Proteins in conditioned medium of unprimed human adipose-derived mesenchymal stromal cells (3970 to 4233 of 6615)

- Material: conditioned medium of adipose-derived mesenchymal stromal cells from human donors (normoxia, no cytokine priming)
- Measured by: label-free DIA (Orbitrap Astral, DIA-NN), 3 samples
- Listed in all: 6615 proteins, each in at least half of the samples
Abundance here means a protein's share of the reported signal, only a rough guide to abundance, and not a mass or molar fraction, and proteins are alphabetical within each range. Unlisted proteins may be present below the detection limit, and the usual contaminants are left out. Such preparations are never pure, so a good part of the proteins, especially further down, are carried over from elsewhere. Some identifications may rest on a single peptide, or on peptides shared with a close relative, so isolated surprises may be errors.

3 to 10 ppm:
- ADAMTS4, A disintegrin and metalloproteinase with thrombospondin motifs 4  usual location: secreted and extracellular space
- AFG2B, ATPase family gene 2 protein homolog B  usual location: cytoplasm and cytoskeleton
- ANAPC1, Anaphase-promoting complex subunit 1
- APAF1, Apoptotic protease-activating factor 1  usual location: cytoplasm
- ARL2BP, ADP-ribosylation factor-like protein 2-binding protein  usual location: cytoplasm and mitochondrion
- ASCC2, Activating signal cointegrator 1 complex subunit 2  usual location: nucleus
- ATP11B, Phospholipid-transporting ATPase IF  usual location: recycling endosome membrane and early endosome
- ATP11C, Phospholipid-transporting ATPase IG  usual location: cell membrane and endoplasmic reticulum
- CD58, Lymphocyte function-associated antigen 3  usual location: cell membrane
- CD99L2, CD99 antigen-like protein 2  usual location: cell membrane and cell junction
- CLSTN2, Calsyntenin-2  usual location: postsynaptic cell membrane and endoplasmic reticulum
- COG5, Conserved oligomeric Golgi complex subunit 5  usual location: cytoplasm and cytosol
- CRNKL1, Crooked neck-like protein 1  usual location: nucleus
- CTIF, CBP80/20-dependent translation initiation factor  usual location: cytoplasm and perinuclear region
- DBT, Lipoamide acyltransferase component of branched-chain alpha-keto acid dehydrogenase complex, mitochondrial  usual location: mitochondrion
- DCUN1D3, DCN1-like protein 3  usual location: cell membrane and cytoplasm
- DDX18, ATP-dependent RNA helicase DDX18  usual location: nucleus and nucleolus
- DDX54, ATP-dependent RNA helicase DDX54  usual location: nucleus and nucleolus
- DIMT1, Dimethyladenosine transferase  usual location: nucleus and nucleoplasm
- DIP2A, Disco-interacting protein 2 homolog A  usual location: cell membrane and mitochondrion
- DNAAF10, Dynein axonemal assembly factor 10  usual location: dynein axonemal particle
- DSG2, Desmoglein-2  usual location: cell membrane and cell junction
- DYNLT3, Dynein light chain Tctex-type 3  usual location: nucleus and cytoplasm
- EI24, Etoposide-induced protein 2.4 homolog  usual location: nucleus and cytoplasm
- FNDC3B, Fibronectin type III domain-containing protein 3B  usual location: membrane
- FRMD6, FERM domain-containing protein 6  usual location: cytoplasm and cell membrane
- FXR2, RNA-binding protein FXR2  usual location: cytoplasm and cytoplasmic ribonucleoprotein granule
- GTF2A1, Transcription initiation factor IIA subunit 1  usual location: nucleus
- HS6ST1, Heparan-sulfate 6-O-sulfotransferase 1  usual location: membrane
- IFI35, Interferon-induced 35 kDa protein  usual location: cytoplasm and nucleus
- IL24, Interleukin-24  usual location: secreted
- INA, Alpha-internexin
- IQSEC2, IQ motif and SEC7 domain-containing protein 2  usual location: cytoplasm
- ITPRIP, Inositol 1,4,5-trisphosphate receptor-interacting protein  usual location: cell membrane and nucleus
- JAG1, Protein jagged-1  usual location: membrane and cell membrane
- LEMD2, LEM domain-containing protein 2  usual location: nucleus and cytoplasm
- LRRC57, Leucine-rich repeat-containing protein 57  usual location: membrane
- MCM3AP, Germinal-center associated nuclear protein  usual location: nucleus and nuclear pore complex
- MGST3, Glutathione S-transferase 3, mitochondrial  usual location: mitochondrion
- MPDU1, Mannose-P-dolichol utilization defect 1 protein  usual location: membrane
- MPI, Mannose-6-phosphate isomerase  usual location: cytoplasm
- MRPL51, Large ribosomal subunit protein mL51  usual location: mitochondrion
- MRPS18A, Large ribosomal subunit protein mL66  usual location: mitochondrion
- MRPS18B, Small ribosomal subunit protein mS40  usual location: mitochondrion
- MRPS23, Small ribosomal subunit protein mS23  usual location: mitochondrion
- MTMR2, Phosphatidylinositol-3,5-bisphosphate 3-phosphatase MTMR2  usual location: cytoplasm and early endosome membrane
- NDUFV3, NADH dehydrogenase [ubiquinone] flavoprotein 3, mitochondrial  usual location: mitochondrion
- NFKB2, Nuclear factor NF-kappa-B p100 subunit  usual location: nucleus and cytoplasm
- NFKBIA, NF-kappa-B inhibitor alpha  usual location: cytoplasm and nucleus
- NHERF2, Na(+)/H(+) exchange regulatory cofactor NHE-RF2  usual location: endomembrane system and nucleus
- P3H2, Prolyl 3-hydroxylase 2  usual location: endoplasmic reticulum and sarcoplasmic reticulum
- PDHX, Pyruvate dehydrogenase protein X component, mitochondrial  usual location: mitochondrion
- PGGT1B, Geranylgeranyl transferase type-1 subunit beta
- PIGS, GPI-anchor transamidase component PIGS  usual location: endoplasmic reticulum
- PLCB1, 1-phosphatidylinositol 4,5-bisphosphate phosphodiesterase beta-1  usual location: nucleus and cytoplasm
- POLDIP2, Polymerase delta-interacting protein 2  usual location: mitochondrion and nucleus
- PRRX1, Paired mesoderm homeobox protein 1  usual location: nucleus
- PUM3, Pumilio homolog 3  usual location: nucleus and nucleolus
- RABEP2, Rab GTPase-binding effector protein 2  usual location: cytoplasm and early endosome
- RNF181, E3 ubiquitin-protein ligase RNF181
- RNMT, mRNA cap guanine-N(7) methyltransferase  usual location: nucleus
- RPRD1A, Regulation of nuclear pre-mRNA domain-containing protein 1A  usual location: nucleus
- SAR1B, Small COPII coat GTPase SAR1B  usual location: endoplasmic reticulum and Golgi
- SCFD2, Sec1 family domain-containing protein 2
- SEMA4C, Semaphorin-4C  usual location: postsynaptic density membrane and cytoplasmic vesicle
- SLMAP, Sarcolemmal membrane-associated protein  usual location: cell membrane and sarcolemma
- SNTB1, Beta-1-syntrophin  usual location: cell membrane and sarcolemma
- SPART, Spartin  usual location: cytoplasm and midbody
- TAP2, Antigen peptide transporter 2  usual location: endoplasmic reticulum
- TBRG4, FAST kinase domain-containing protein 4  usual location: mitochondrion
- THADA, tRNA (32-2'-O)-methyltransferase regulator THADA
- TM9SF1, Transmembrane 9 superfamily member 1  usual location: lysosome and cytoplasmic vesicle
- UBL3, Ubiquitin-like protein 3  usual location: cell membrane
- UBR5, E3 ubiquitin-protein ligase UBR5  usual location: nucleus and cytoplasm
- USP19, Ubiquitin carboxyl-terminal hydrolase 19  usual location: endoplasmic reticulum
- USP8, Ubiquitin carboxyl-terminal hydrolase 8  usual location: cytoplasm and nucleus
- VCPIP1, Deubiquitinating protein VCPIP1  usual location: nucleus and cytoplasm
- WDR5, WD repeat-containing protein 5  usual location: nucleus

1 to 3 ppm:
- AAMP, Angio-associated migratory cell protein  usual location: cell membrane and cytoplasm
- AKAP8, A-kinase anchor protein 8  usual location: nucleus and nucleolus
- APOL2, Apolipoprotein L2  usual location: cytoplasm
- AQR, RNA helicase aquarius  usual location: nucleus and nucleoplasm
- ARAP1, Arf-GAP with Rho-GAP domain, ANK repeat and PH domain-containing protein 1  usual location: cytoplasm and Golgi
- ARHGEF11, Rho guanine nucleotide exchange factor 11  usual location: cytoplasm and membrane
- ARIH2, E3 ubiquitin-protein ligase ARIH2  usual location: nucleus and cytoplasm
- ARPIN, Arpin  usual location: cell projection and lamellipodium
- BCL10, B-cell lymphoma/leukemia 10  usual location: cytoplasm and perinuclear region
- BCS1L, Mitochondrial chaperone BCS1  usual location: mitochondrion
- BPHL, Serine hydrolase BPHL  usual location: mitochondrion
- C12orf57, Protein C10  usual location: cytoplasm
- C7orf25, UPF0415 protein C7orf25
- CA13, Carbonic anhydrase 13
- CCDC86, Coiled-coil domain-containing protein 86  usual location: nucleus and chromosome
- CDH4, Cadherin-4  usual location: cell membrane
- CDK12, Cyclin-dependent kinase 12  usual location: nucleus
- CEBPZ, CCAAT/enhancer-binding protein zeta  usual location: nucleus
- CELF2, CUGBP Elav-like family member 2  usual location: nucleus and cytoplasm
- CHD3, Chromodomain-helicase-DNA-binding protein 3  usual location: nucleus and pml body
- CHMP4A, Charged multivesicular body protein 4a  usual location: cytoplasmic vesicle membrane and late endosome membrane
- CHSY1, Chondroitin sulfate synthase 1  usual location: Golgi and secreted
- CNOT10, CCR4-NOT transcription complex subunit 10  usual location: cytoplasm and nucleus
- COG6, Conserved oligomeric Golgi complex subunit 6  usual location: Golgi
- CPSF2, Cleavage and polyadenylation specificity factor subunit 2  usual location: nucleus
- CRAT, Carnitine O-acetyltransferase  usual location: endoplasmic reticulum and peroxisome
- CTDNEP1, CTD nuclear envelope phosphatase 1  usual location: endoplasmic reticulum and nucleus
- CUL7, Cullin-7  usual location: cytoplasm and cytoskeleton
- CYBC1, Cytochrome b-245 chaperone 1  usual location: endoplasmic reticulum
- CYP51A1, Lanosterol 14-alpha demethylase  usual location: endoplasmic reticulum and microsome membrane
- DCAF8, DDB1- and CUL4-associated factor 8  usual location: nucleus and cytoplasm
- DCP1A, mRNA-decapping enzyme 1A  usual location: cytoplasm and p-body
- DCUN1D4, DCN1-like protein 4  usual location: nucleus
- DERL1, Derlin-1  usual location: endoplasmic reticulum
- DHX8, ATP-dependent RNA helicase DHX8  usual location: nucleus
- DNAJB6, DnaJ homolog subfamily B member 6  usual location: cytoplasm and perinuclear region
- DOCK5, Dedicator of cytokinesis protein 5  usual location: cytoplasm and cell membrane
- EHD3, EH domain-containing protein 3  usual location: recycling endosome membrane and cell membrane
- EIPR1, EARP and GARP complex-interacting protein 1  usual location: Golgi
- ELAC2, Zinc phosphodiesterase ELAC protein 2  usual location: mitochondrion and nucleus
- EML3, Echinoderm microtubule-associated protein-like 3  usual location: cytoplasm and cytoskeleton
- EVA1B, Protein eva-1 homolog B  usual location: membrane
- FAIM, Fas apoptotic inhibitory molecule 1  usual location: cytoplasm
- FAM210B, Protein FAM210B, mitochondrial  usual location: mitochondrion
- FAM241A, Uncharacterized protein FAM241A  usual location: membrane
- FDX2, Ferredoxin-2, mitochondrial  usual location: mitochondrion
- FGFRL1, Fibroblast growth factor receptor-like 1  usual location: membrane
- FHIP2A, FHF complex subunit HOOK interacting protein 2A
- FRG1, Protein FRG1  usual location: nucleus and cajal body
- FRYL, Protein furry homolog-like
- FZD2, Frizzled-2  usual location: membrane and cell membrane
- GET4, Golgi to ER traffic protein 4 homolog  usual location: cytoplasm and cytosol
- GID8, Glucose-induced degradation protein 8 homolog  usual location: cytoplasm and nucleus
- GINS2, DNA replication complex GINS protein PSF2  usual location: nucleus and chromosome
- GIT1, ARF GTPase-activating protein GIT1  usual location: cytoplasm and synapse
- GOLGA7, Golgin subfamily A member 7  usual location: Golgi
- GSK3B, Glycogen synthase kinase-3 beta  usual location: cytoplasm and nucleus
- GUSB, Beta-glucuronidase  usual location: lysosome
- HAL, Histidine ammonia-lyase
- HEXIM1, Protein HEXIM1  usual location: nucleus and cytoplasm
- HS2ST1, Heparan sulfate 2-O-sulfotransferase 1  usual location: Golgi
- HSP90AA4P, Putative heat shock protein HSP 90-alpha A4  usual location: cytoplasm
- IFRD2, Interferon-related developmental regulator 2
- IKBKG, NF-kappa-B essential modulator  usual location: cytoplasm and nucleus
- IL4I1, L-amino-acid oxidase  usual location: secreted and lysosome
- IMPACT, Protein IMPACT  usual location: cytoplasm
- INTS13, Integrator complex subunit 13  usual location: nucleus and cytoplasm
- IQGAP3, Ras GTPase-activating-like protein IQGAP3
- ITPRID2, Protein ITPRID2  usual location: cytoplasm
- LACTB, Serine beta-lactamase-like protein LACTB, mitochondrial  usual location: mitochondrion
- LAYN, Layilin  usual location: membrane
- LGALS8, Galectin-8  usual location: cytoplasmic vesicle and cytoplasm
- LPIN1, Phosphatidate phosphatase LPIN1  usual location: cytoplasm and cytosol
- LRRC8A, Volume-regulated anion channel subunit LRRC8A  usual location: cell membrane and lysosome
- MAD2L1, Mitotic spindle assembly checkpoint protein MAD2A  usual location: nucleus and chromosome
- MAGED2, Melanoma-associated antigen D2
- MAN1A2, Mannosyl-oligosaccharide 1,2-alpha-mannosidase IB  usual location: Golgi
- MAP3K20, Mitogen-activated protein kinase kinase kinase 20  usual location: cytoplasm and nucleus
- MAPK9, Mitogen-activated protein kinase 9  usual location: cytoplasm and nucleus
- MBD2, Methyl-CpG-binding domain protein 2  usual location: nucleus and chromosome
- MCMBP, Mini-chromosome maintenance complex-binding protein  usual location: nucleus
- METTL1, tRNA (guanine-N(7)-)-methyltransferase  usual location: nucleus
- METTL26, Methyltransferase-like 26
- MICA, MHC class I polypeptide-related sequence A  usual location: cell membrane and cytoplasm
- MPHOSPH10, U3 small nucleolar ribonucleoprotein protein MPP10  usual location: nucleus and nucleolus
- MRPL3, Large ribosomal subunit protein uL3m  usual location: mitochondrion
- MRPL50, Large ribosomal subunit protein mL50  usual location: mitochondrion
- MRPS31, Small ribosomal subunit protein mS31  usual location: mitochondrion
- MRPS34, Small ribosomal subunit protein mS34  usual location: mitochondrion
- MSH2, DNA mismatch repair protein Msh2  usual location: nucleus and chromosome
- MTIF2, Translation initiation factor IF-2, mitochondrial  usual location: mitochondrion
- MTOR, Serine/threonine-protein kinase mTOR  usual location: lysosome and endoplasmic reticulum
- MTX1, Metaxin-1  usual location: membrane and mitochondrion
- NDUFB8, NADH dehydrogenase [ubiquinone] 1 beta subcomplex subunit 8, mitochondrial  usual location: mitochondrion
- NEMF, Ribosome quality control complex subunit NEMF  usual location: cytoplasm and cytosol
- NOP9, Nucleolar protein 9
- NSMCE3, Non-structural maintenance of chromosomes element 3 homolog  usual location: cytoplasm and nucleus
- NUDCD2, NudC domain-containing protein 2  usual location: chromosome and centromere
- NUDT4, Diphosphoinositol polyphosphate phosphohydrolase 2  usual location: cytoplasm
- NUMBL, Numb-like protein  usual location: cytoplasm
- OSBPL11, Oxysterol-binding protein-related protein 11  usual location: late endosome membrane and Golgi
- OSGEP, tRNA N6-adenosine threonylcarbamoyltransferase  usual location: cytoplasm and nucleus
- PANK4, 4'-phosphopantetheine phosphatase  usual location: cytoplasm
- PBRM1, Protein polybromo-1  usual location: nucleus
- PCDHGB5, Protocadherin gamma-B5  usual location: cell membrane
- PCSK1, Neuroendocrine convertase 1  usual location: cytoplasmic vesicle and secretory vesicle
- PDLIM2, PDZ and LIM domain protein 2  usual location: cytoplasm and nucleus
- PDP1, [Pyruvate dehydrogenase [acetyl-transferring]]-phosphatase 1, mitochondrial  usual location: mitochondrion
- PDS5A, Sister chromatid cohesion protein PDS5 homolog A  usual location: nucleus
- PEX19, Peroxisomal biogenesis factor 19  usual location: cytoplasm and peroxisome
- PHAX, Phosphorylated adapter RNA export protein  usual location: nucleus and nucleoplasm
- PI4KB, Phosphatidylinositol 4-kinase beta  usual location: endomembrane system and mitochondrion
- PIGK, GPI-anchor transamidase  usual location: endoplasmic reticulum
- PLEKHA5, Pleckstrin homology domain-containing family A member 5  usual location: cytoplasm
- PLXND1, Plexin-D1  usual location: cell membrane and cell projection
- PMP2, Myelin P2 protein  usual location: cytoplasm
- PNPO, Pyridoxine-5'-phosphate oxidase
- POLD2, DNA polymerase delta subunit 2  usual location: nucleus
- POLR2D, DNA-directed RNA polymerase II subunit RPB4  usual location: nucleus
- PPCDC, Phosphopantothenoylcysteine decarboxylase
- PPP1R12C, Protein phosphatase 1 regulatory subunit 12C  usual location: cytoplasm and cytoskeleton
- PPP6R2, Serine/threonine-protein phosphatase 6 regulatory subunit 2  usual location: cytoplasm
- PRKRA, Interferon-inducible double-stranded RNA-dependent protein kinase activator A  usual location: cytoplasm and perinuclear region
- PRPF3, U4/U6 small nuclear ribonucleoprotein Prp3  usual location: nucleus
- PRPSAP2, Phosphoribosyl pyrophosphate synthase-associated protein 2
- PTDSS1, Phosphatidylserine synthase 1  usual location: endoplasmic reticulum
- QRICH1, Transcriptional regulator QRICH1  usual location: nucleus and cytoplasm
- RABEP1, Rab GTPase-binding effector protein 1  usual location: cytoplasm and early endosome
- RETSAT, All-trans-retinol 13,14-reductase  usual location: endoplasmic reticulum
- RIN3, Ras and Rab interactor 3  usual location: cytoplasm and cytoplasmic vesicle
- RNF31, E3 ubiquitin-protein ligase RNF31  usual location: cytoplasm
- RTN2, Reticulon-2  usual location: endoplasmic reticulum and sarcoplasmic reticulum membrane
- RTN4RL2, Reticulon-4 receptor-like 2  usual location: cell membrane and membrane raft
- SCAMP2, Secretory carrier-associated membrane protein 2  usual location: Golgi and recycling endosome membrane
- SCAMP3, Secretory carrier-associated membrane protein 3  usual location: membrane
- SCRN3, Secernin-3
- SEMA3B, Semaphorin-3B  usual location: secreted and endoplasmic reticulum
- SFN, 14-3-3 protein sigma  usual location: cytoplasm and nucleus
- SH3GLB2, Endophilin-B2  usual location: cytoplasm
- SHPK, Sedoheptulokinase  usual location: cytoplasm
- SLC2A6, Solute carrier family 2, facilitated glucose transporter member 6  usual location: lysosome
- SLC35B2, Adenosine 3'-phospho 5'-phosphosulfate transporter 1  usual location: Golgi
- SLC35E1, Solute carrier family 35 member E1  usual location: membrane
- SLC5A3, Sodium/myo-inositol cotransporter  usual location: apical cell membrane and basolateral cell membrane
- SMG9, Nonsense-mediated mRNA decay factor SMG9
- SMTN, Smoothelin  usual location: cytoplasm and cytoskeleton
- SNAPIN, SNARE-associated protein Snapin  usual location: membrane and cytoplasm
- SNW1, SNW domain-containing protein 1  usual location: nucleus
- SPESP1, Sperm equatorial segment protein 1  usual location: cytoplasmic vesicle and secretory vesicle
- SRA1, Steroid receptor RNA activator 1  usual location: nucleus and cytoplasm
- SRBD1, S1 RNA-binding domain-containing protein 1
- SREK1, Splicing regulatory glutamine/lysine-rich protein 1  usual location: nucleus
- SRGAP2, SLIT-ROBO Rho GTPase-activating protein 2  usual location: cell membrane and cell projection
- STAMBPL1, AMSH-like protease
- STAT2, Signal transducer and activator of transcription 2  usual location: cytoplasm and nucleus
- STK3, Serine/threonine-protein kinase 3  usual location: cytoplasm and nucleus
- STX2, Syntaxin-2  usual location: membrane
- SUFU, Suppressor of fused homolog  usual location: cytoplasm and nucleus
- SVIL, Supervillin  usual location: cell membrane and cytoplasm
- SYNM, Synemin  usual location: cytoplasm and cytoskeleton
- TBC1D10B, TBC1 domain family member 10B  usual location: cytoplasm and cell membrane
- TCP11L1, T-complex protein 11-like protein 1
- TENM3, Teneurin-3  usual location: cell membrane and cell projection
- TMEM106B, Transmembrane protein 106B  usual location: late endosome membrane and lysosome
- TMEM11, Transmembrane protein 11, mitochondrial  usual location: mitochondrion
- TMEM14C, Transmembrane protein 14C  usual location: mitochondrion
- TMEM201, Transmembrane protein 201  usual location: nucleus and cytoplasm
- TMEM205, Transmembrane protein 205  usual location: membrane
- TNFRSF21, Tumor necrosis factor receptor superfamily member 21  usual location: cell membrane
- TNFRSF6B, Tumor necrosis factor receptor superfamily member 6B  usual location: secreted
- TRAPPC10, Trafficking protein particle complex subunit 10  usual location: Golgi
- TRIM16, Tripartite motif-containing protein 16  usual location: cytoplasm
- TRIP4, Activating signal cointegrator 1  usual location: nucleus and cytoplasm
- TSC22D2, TSC22 domain family protein 2
- TTC13, Tetratricopeptide repeat protein 13
- UBE2G2, Ubiquitin-conjugating enzyme E2 G2  usual location: endoplasmic reticulum and lipid droplet
- UBE4A, Ubiquitin conjugation factor E4 A  usual location: cytoplasm
- ULBP3, UL16-binding protein 3  usual location: cell membrane
- UQCR10, Cytochrome b-c1 complex subunit 9  usual location: mitochondrion
- USP48, Ubiquitin carboxyl-terminal hydrolase 48  usual location: cytoplasm and nucleus
- VIPAS39, Spermatogenesis-defective protein 39 homolog  usual location: cytoplasm and cytoplasmic vesicle
- WDR45B, WD repeat domain phosphoinositide-interacting protein 3  usual location: preautophagosomal structure and lysosome
- WIPF1, WAS/WASL-interacting protein family member 1  usual location: cytoplasmic vesicle and cytoplasm
- XRN1, 5'-3' exoribonuclease 1  usual location: cytoplasm
- YIPF3, Protein YIPF3  usual location: cell membrane and cytoplasm
- ZNF512, Zinc finger protein 512  usual location: nucleus